# T-complex protein 1 subunit alpha, putative (PBANKA_0916200), Plasmodium berghei

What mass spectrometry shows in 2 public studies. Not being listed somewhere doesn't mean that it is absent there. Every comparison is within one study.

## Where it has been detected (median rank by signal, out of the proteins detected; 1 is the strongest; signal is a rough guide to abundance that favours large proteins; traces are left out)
• zygotes  rank 120 of 1200 (1 study)
• salivary gland (Anopheles gambiae with Plasmodium berghei)  rank 630 of 3000 (1 study)

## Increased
• Plasmodium berghei infection vs uninfected, in salivary glands of adult female Anopheles gambiae mosquitoes: quantified only in P. berghei infected (n=3)